# Sec11a (Signal peptidase complex catalytic subunit SEC11A) in Mus musculus [Q9R0P6] (entries 1 to 187 of 375)

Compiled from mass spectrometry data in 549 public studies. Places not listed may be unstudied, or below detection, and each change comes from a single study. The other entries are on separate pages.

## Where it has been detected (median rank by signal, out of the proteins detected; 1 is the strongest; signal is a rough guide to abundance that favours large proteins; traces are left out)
* Paneth cells	rank 260 of 4600 (1 study)
* Paneth cells (Mus musculus with Salmonella enterica)	rank 320 of 4600 (1 study)
* splenic red pulp macrophages	rank 440 of 6400 (1 study)
* intestinal crypt (Paneth cell-enriched)	rank 180 of 1000 (1 study)
* hepatoma cells	rank 540 of 8600 (1 study)
* pancreas	rank 500 of 7000 (3 studies, 340 to 1300)
* hematopoietic progenitor cells	rank 490 of 6600 (1 study)
* back skin dermis	rank 300 of 1900 (1 study)
* naive CD4+ T cells	rank 450 of 3800 (3 studies, 380 to 1000)
* peritoneal macrophages	rank 620 of 6800 (1 study)
* marginal zone B cells	rank 540 of 4900 (1 study)
* alveolar macrophages	rank 490 of 4000 (1 study)
* splenic marginal zone B cells	rank 540 of 4900 (1 study)
* tenocytes	rank 640 of 6200 (1 study)
* blood myeloid cells	rank 640 of 6000 (1 study)
* γδT17 cells	rank 650 of 6100 (1 study)
* ear dermis	rank 380 of 2000 (1 study)
* large intestine	rank 740 of 7300 (1 study)
* small intestine	rank 720 of 6900 (1 study)
* lacrimal gland	rank 350 of 1500 (1 study)
* cultured microglia	rank 820 of 7000 (1 study)
* liver-recruited macrophages	rank 670 of 4600 (1 study)
* small intestine epithelium	rank 640 of 4200 (2 studies, 460 to 830)
* gonadal adipose tissue	rank 800 of 6400 (1 study)
* spinal cord macrophages	rank 940 of 8400 (1 study)
* J774A.1 cells	rank 830 of 5900 (1 study)
* C2C12 cells	rank 860 of 6100 (2 studies, 780 to 940)
* BMA3.1A7 cells	rank 820 of 5500 (1 study)
* CD8+ T cells	rank 910 of 6700 (12 studies, middle half 800 to 1200)
* pancreatic islets	rank 840 of 5500 (7 studies, 120 to 930)
* stomach	rank 990 of 7700 (3 studies, 520 to 1200)
* bone marrow-derived dendritic cells (Mus musculus with Murine coronavirus)	rank 570 of 2600 (1 study)
* activated CD4+ T cells	rank 800 of 4600 (2 studies, 700 to 890)
* periodontal ligament	rank 260 of 500 (1 study)
* inhibitory forebrain neurons	rank 740 of 3800 (1 study)
* thoracic aorta	rank 1100 of 7900 (1 study)
* pancreatic epithelial cells	rank 900 of 5400 (1 study)
* bone marrow-derived dendritic cells	rank 680 of 2900 (2 studies, 600 to 760)
* intestinal villus	rank 400 of 1000 (1 study)
* cardiac outflow tract	rank 1000 of 6200 (1 study)
* jejunum	rank 940 of 5400 (3 studies, 800 to 1400)
* calvarial osteoblasts	rank 890 of 4800 (1 study)
* submandibular gland	rank 800 of 3900 (1 study)
* spleen B cells	rank 1000 of 5900 (2 studies, 850 to 1100)
* hippocampal neurons	rank 1100 of 7300 (2 studies, 970 to 1300)
* adipose tissue	rank 1100 of 6500 (1 study)
* orthotopic ovarian tumor	rank 400 of 930 (1 study)
* intestinal epithelial cells	rank 1100 of 7300 (1 study)
* round spermatids	rank 1000 of 6100 (2 studies, 970 to 1100)
* pericytes	rank 950 of 5000 (1 study)
* primary neurons	rank 1300 of 9200 (1 study)
* calvaria	rank 910 of 4600 (1 study)
* T-cell blasts	rank 880 of 4100 (1 study)
* IMG microglial cells	rank 1200 of 7700 (2 studies, 800 to 1600)
* MEF cells	rank 990 of 5100 (1 study)
* kidney glomerulus	rank 1300 of 8800 (1 study)
* visceral adipose tissue	rank 1100 of 6300 (2 studies, 1000 to 1200)
* microglia	rank 1100 of 6000 (9 studies, middle half 1000 to 1300)
* MIN6 cells	rank 1100 of 5600 (2 studies, 600 to 1600)
* T cells	rank 1000 of 5100 (4 studies, 850 to 1500)
* sperm	rank 940 of 4200 (3 studies, 820 to 1400)
* CD4+ T cells	rank 1100 of 6100 (9 studies, middle half 520 to 1300)
* spleen	rank 1100 of 6100 (13 studies, middle half 700 to 1900)
* nucleus pulposus	rank 960 of 4300 (1 study)
* NSC-34 cells	rank 1200 of 6300 (1 study)
* thymus	rank 1300 of 7800 (3 studies, 800 to 2100)
* Neuro-2a cells	rank 1200 of 6900 (3 studies, 880 to 1600)
* bone marrow inflammatory monocytes	rank 1200 of 6700 (1 study)
* paw skin	rank 1200 of 6900 (2 studies, 1100 to 1400)
* dorsal root ganglion	rank 1400 of 8800 (2 studies, 1200 to 1600)
* gastric epithelial cells	rank 1000 of 4400 (1 study)
* ovary	rank 1300 of 6900 (2 studies, 580 to 2000)
* Hepa 1-6 cells	rank 1200 of 6100 (2 studies, 760 to 1700)
* ileum	rank 1200 of 6100 (1 study)
* B cells	rank 1200 of 6000 (3 studies, 520 to 4800)
* cytotoxic T cells	rank 1300 of 6600 (5 studies, 1100 to 1800)
* subcutaneous white adipose tissue	rank 1200 of 6100 (3 studies, 800 to 1300)
* gonadal white adipocytes	rank 1400 of 7600 (1 study)
* small cell lung cancer cells	rank 1200 of 5700 (1 study)
* brain endothelial cells	rank 1200 of 4900 (4 studies, 830 to 1500)
* cortical astrocytes	rank 1300 of 6500 (1 study)
* C2C12 myotubes	rank 1000 of 3700 (4 studies, 220 to 1200)
* leukemia stem cells	rank 1300 of 6100 (2 studies, 900 to 1700)
* forebrain excitatory neurons	rank 1100 of 4700 (1 study)
* blood basophils	rank 1000 of 3700 (1 study)
* cortical cultures (Mus musculus with Human alphaherpesvirus 1)	rank 1100 of 4100 (1 study)
* embryonic cerebral cortex	rank 1300 of 6200 (2 studies, 1000 to 1700)
* subcutaneous adipose tissue	rank 1300 of 6200 (2 studies, 1100 to 1600)
* bone marrow-derived macrophages	rank 1300 of 5600 (10 studies, middle half 860 to 1600)
* spermatocytes	rank 1400 of 7000 (1 study)
* primary hepatocytes	rank 1200 of 4900 (2 studies, 770 to 1700)
* superior mesenteric artery	rank 860 of 2400 (1 study)
* bEnd.3 cells	rank 1300 of 5300 (2 studies, 1100 to 1500)
* Hoxb8-derived neutrophils	rank 1100 of 3900 (1 study)
* pluripotent stem cells	rank 1500 of 7000 (1 study)
* granulosa cells	rank 1000 of 3200 (1 study)
* RAW264.7 cells	rank 1300 of 5100 (4 studies, 980 to 2000)
* natural killer cells	rank 1200 of 4600 (1 study)
* activated B cells	rank 1600 of 7800 (2 studies, 1400 to 1800)
* gonadal white adipose tissue	rank 590 of 1000 (1 study)
* primary myoblasts	rank 1300 of 5000 (2 studies, 710 to 1900)
* germinal vesicle oocytes	rank 1100 of 3800 (2 studies, 970 to 1300)
* bone marrow	rank 1500 of 6200 (3 studies, 630 to 1600)
* macrophages	rank 1400 of 5500 (2 studies, 850 to 1900)
* intestinal organoids	rank 1400 of 5300 (2 studies, 1200 to 1600)
* aortic root	rank 930 of 2400 (1 study)
* prostate	rank 1000 of 3100 (2 studies, 560 to 1500)
* lung	rank 1400 of 5700 (17 studies, middle half 1100 to 2000)
* oocytes	rank 1100 of 3600 (4 studies, 840 to 1600)
* forearm bone	rank 1500 of 6400 (1 study)
* liver	rank 1400 of 5100 (77 studies, middle half 1100 to 2100)
* epididymal white adipose tissue	rank 1400 of 5500 (4 studies, 1100 to 2400)
* cortical cultures	rank 1200 of 4200 (1 study)
* proximal colon	rank 1500 of 5900 (1 study)
* Y1 cells	rank 1100 of 3400 (1 study)
* hepatocytes	rank 1200 of 3900 (5 studies, 450 to 2700)
* lung tumor	rank 1500 of 5500 (1 study)
* aorta	rank 1300 of 4000 (4 studies, 740 to 1600)
* N9 microglia	rank 1600 of 6300 (1 study)
* skin	rank 1000 of 2700 (3 studies, 890 to 1200)
* distal colon	rank 1600 of 6000 (1 study)
* BV-2 cells	rank 1600 of 6200 (3 studies, 1000 to 4200)
* sublingual gland	rank 1300 of 3900 (1 study)
* somites	rank 1800 of 7500 (1 study)
* Th17 cells	rank 1100 of 3100 (1 study)
* mesangial cells	rank 1200 of 3500 (1 study)
* intestinal smooth muscle	rank 650 of 960 (1 study)
* embryonic fibroblasts	rank 1500 of 5000 (23 studies, middle half 950 to 2100)
* pelvis	rank 1600 of 6100 (1 study)
* lymph node fibroblastic reticular cells	rank 1100 of 2800 (1 study)
* testis	rank 1600 of 5500 (8 studies, middle half 1300 to 2300)
* immortalized bone marrow-derived macrophages	rank 1600 of 5700 (2 studies, 1200 to 2100)
* B16-F10 cells	rank 1900 of 7400 (1 study)
* spinal cord neural stem cells	rank 1600 of 5400 (1 study)
* Hoxb8 progenitor cells	rank 1500 of 4800 (1 study)
* pancreatic cancer cells	rank 1800 of 7100 (1 study)
* anterior presomitic mesoderm	rank 1900 of 7500 (1 study)
* spermatogonia	rank 1700 of 5900 (2 studies, 1600 to 1800)
* mini-oocytes	rank 1700 of 6000 (1 study)
* tibialis anterior muscle	rank 1200 of 3000 (1 study)
* saliva	rank 1200 of 2700 (1 study)
* glomerulus	rank 1600 of 5100 (4 studies, 1100 to 3300)
* NIH-3T3 cells	rank 1600 of 4900 (5 studies, 1200 to 2000)
* induced regulatory T cells	rank 1400 of 3800 (1 study)
* tail tendon	rank 1100 of 2300 (1 study)
* fetal liver HSPCs	rank 1400 of 3800 (1 study)
* naive CD8+ T cells	rank 1600 of 4700 (2 studies, 1100 to 2000)
* reprogrammed hepatocytes	rank 1400 of 3800 (1 study)
* AML12 cells	rank 1500 of 4100 (3 studies, 730 to 2000)
* brown adipose tissue	rank 1700 of 5300 (6 studies, 1100 to 2200)
* 1-cell embryo	rank 920 of 1500 (1 study)
* femur	rank 1800 of 6200 (1 study)
* immortalized macrophages	rank 1700 of 4900 (1 study)
* 2-cell embryo	rank 900 of 1500 (1 study)
* bone marrow neutrophils	rank 1500 of 4000 (3 studies, 1200 to 2200)
* intestine	rank 2100 of 7800 (2 studies, 1400 to 2800)
* metaphase II oocytes	rank 960 of 1600 (1 study)
* fibroblasts	rank 1900 of 6400 (2 studies, 1300 to 2500)
* sciatic nerve	rank 2000 of 6700 (4 studies, 1200 to 2300)
* E0771 cells	rank 1900 of 6000 (1 study)
* bone marrow-derived macrophages (Mus musculus with Mycobacterium avium)	rank 1100 of 2100 (1 study)
* skin fibroblasts	rank 1800 of 5400 (1 study)
* full-grown oocytes	rank 1600 of 4200 (1 study)
* liver sinusoidal endothelial cells	rank 2000 of 6500 (1 study)
* colon	rank 1500 of 3700 (10 studies, middle half 1300 to 1700)
* NCU10K cells	rank 1500 of 3600 (1 study)
* cardiac endothelial cells	rank 1200 of 2100 (1 study)
* alveolar type 2 cells	rank 1500 of 3700 (1 study)
* preosteoclasts	rank 1900 of 5600 (1 study)
* posterior presomitic mesoderm	rank 2200 of 7400 (1 study)
* Hoxb8-FL cells	rank 1300 of 2600 (1 study)
* podocytes	rank 1500 of 3500 (1 study)
* neural stem cells	rank 1600 of 4000 (3 studies, 690 to 1700)
* colon (Mus musculus with Citrobacter rodentium)	rank 1800 of 4700 (1 study)
* glomerular endothelial cells	rank 1700 of 4000 (1 study)
* kidney	rank 1900 of 5200 (20 studies, middle half 1400 to 2300)
* retina	rank 1800 of 4800 (7 studies, 1500 to 3000)
* bone marrow pro/pre-B cells	rank 1700 of 4200 (1 study)
* soleus muscle	rank 1900 of 4900 (4 studies, 1300 to 2000)
* cortex	rank 2200 of 6700 (1 study)
* oocytes and preimplantation embryos	rank 1400 of 2600 (1 study)
* retinal progenitor cells	rank 1900 of 4700 (1 study)
* embryonic stem cells	rank 2100 of 5500 (16 studies, middle half 1500 to 2600)
* late 1-cell embryo	rank 2000 of 5200 (2 studies, 1900 to 2100)
* MII oocytes	rank 2000 of 5200 (2 studies, 1900 to 2200)
* skeletal muscle	rank 1700 of 3800 (9 studies, middle half 1600 to 2000)
* back skin	rank 1700 of 3600 (1 study)